PA14_22060 – Putative patatin family protein in Pseudomonas aeruginosa

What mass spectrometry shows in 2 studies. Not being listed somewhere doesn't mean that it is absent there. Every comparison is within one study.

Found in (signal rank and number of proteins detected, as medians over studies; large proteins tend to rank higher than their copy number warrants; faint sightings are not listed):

pellicle biofilm; rank 900 of 1800 (1 study)
cultured cells; rank 2000 of 4400 (1 study)

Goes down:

Pseudomonas aeruginosa UCBPP-PA14 cells in MOPS minimal medium; nutrient-replete growth vs 48 h nitrogen starvation: 2.2-fold (n=4)